== pal – Peptidoglycan-associated lipoprotein in Pseudomonas aeruginosa ==

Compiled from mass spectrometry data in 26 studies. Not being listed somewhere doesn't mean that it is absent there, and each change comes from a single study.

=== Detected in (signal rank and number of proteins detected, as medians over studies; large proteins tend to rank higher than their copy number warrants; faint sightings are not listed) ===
intracellular in epithelial cells (Pseudomonas aeruginosa with Homo sapiens) | #24 of 4200 (1 study)
cultured cells | #53 of 2200 (17 studies, middle half 31 to 84)
cultured cells (Pseudomonas aeruginosa with Pseudomonas phage phiKZ) | #74 of 3000 (2 studies, 64 to 83)
cultured cells (Pseudomonas aeruginosa with Achromobacter xylosoxidans) | #42 of 840 (1 study)
cultured cells (Pseudomonas aeruginosa with Pseudomonas phage WCHPA-P1) | #290 of 3400 (1 study)

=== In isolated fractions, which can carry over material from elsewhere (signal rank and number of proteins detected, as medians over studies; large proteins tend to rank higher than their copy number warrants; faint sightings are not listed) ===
cultured cells, membranes | #40 of 2000 (2 studies, 18 to 61)
cultured cells, culture medium | #39 of 440 (3 studies, 29 to 75)
cultured cells, outer membrane | #71 of 490 (1 study)
cultured cells, extracellular vesicles | #140 of 1500 (2 studies, 31 to 250)

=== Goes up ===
carbenicillin (4 h) vs untreated 4 h control [Pseudomonas aeruginosa clinical isolate LESB58 grown in cation-adjusted Mueller-Hinton broth]: 1.9× (n=4)
oxaborole-resistant mutant 5 vs wild type [Pseudomonas aeruginosa cultured in LB medium to early stationary phase]: 1.8× (n=4)
oxaborole-resistant mutant 7 vs wild type [Pseudomonas aeruginosa cultured in LB medium to early stationary phase]: 1.7× (n=4)
oxaborole-resistant mutant 10 vs wild type [Pseudomonas aeruginosa cultured in LB medium to early stationary phase]: 2× (n=4)
oxaborole-resistant mutant 11 vs wild type [Pseudomonas aeruginosa cultured in LB medium to early stationary phase]: 2.1× (n=4)

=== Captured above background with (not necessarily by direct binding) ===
heme probe IW02 vs DMSO [probe-labelled, biotin-enriched proteins from Pseudomonas aeruginosa PAO1 cells]: 26× (n=4)
DXPS-ABP 1 adduct pull-down vs biotin control [pull-downs from Pseudomonas aeruginosa PAO1 lysate with immobilized DXPS-ABP 1 adducts]: 2× (n=3, technical repeats)